Fth1 (Ferritin) in Cavia porcellus

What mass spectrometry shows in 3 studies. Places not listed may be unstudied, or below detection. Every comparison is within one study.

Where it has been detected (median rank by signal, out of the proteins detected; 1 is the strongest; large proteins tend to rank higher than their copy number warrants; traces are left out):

- cochlea	#390 of 1300 (1 study)
- choroid	#2400 of 6700 (1 study)
- sclera	#3000 of 6100 (1 study)

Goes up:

- aortic constriction plus isoproterenol heart failure vs sham control [left ventricle free wall of guinea pig hearts]: 1.4-fold (n=4)